WDFY1 (WD repeat and FYVE domain containing 1), Macaca fascicularis

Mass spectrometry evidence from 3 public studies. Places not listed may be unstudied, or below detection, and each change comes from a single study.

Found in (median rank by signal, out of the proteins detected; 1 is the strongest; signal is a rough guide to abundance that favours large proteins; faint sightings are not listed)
* cerebral cortex; rank 1400 of 5300 (1 study)
* spinal cord; rank 2000 of 5200 (1 study)
* liver; rank 2100 of 4300 (1 study)

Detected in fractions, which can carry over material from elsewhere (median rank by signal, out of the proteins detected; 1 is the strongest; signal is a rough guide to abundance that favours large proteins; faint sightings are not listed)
* cerebral cortex, synaptosomes; rank 2300 of 7900 (1 study)